## Arabidopsis thaliana At5g19050 – Uncharacterized protein

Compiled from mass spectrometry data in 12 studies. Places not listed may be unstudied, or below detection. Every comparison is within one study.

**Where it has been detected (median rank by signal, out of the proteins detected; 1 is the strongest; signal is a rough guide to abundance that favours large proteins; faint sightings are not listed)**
• root	no. 2700 of 7100 (4 studies, 2100 to 3200)
• seed	no. 3300 of 7800 (1 study)
• seedling	no. 3400 of 6100 (5 studies, 1700 to 3500)
• whole plant	no. 3900 of 7700 (2 studies, 3000 to 4700)
• shoot	no. 3800 of 6100 (2 studies)

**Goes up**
• carbon starvation vs control with carbon [Arabidopsis thaliana Col-0 plants]: 1.5-fold (n=4)
• nitrogen starvation vs control with nitrogen [Arabidopsis thaliana Col-0 plants]: 3.5-fold (n=4)
• nitrogen starvation vs control with nitrogen, in atg5 knockout [Arabidopsis thaliana plants]: 4.1-fold (n=4)
• nitrogen starvation vs control with nitrogen, in atg7 knockout [Arabidopsis thaliana plants]: 2.8-fold (n=4); this study has 2 more such comparisons

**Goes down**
• imbibed (48 h) vs freshly harvested seeds, polysomal fraction [seeds of Arabidopsis thaliana accession Col-0]: 3.3-fold (n=3)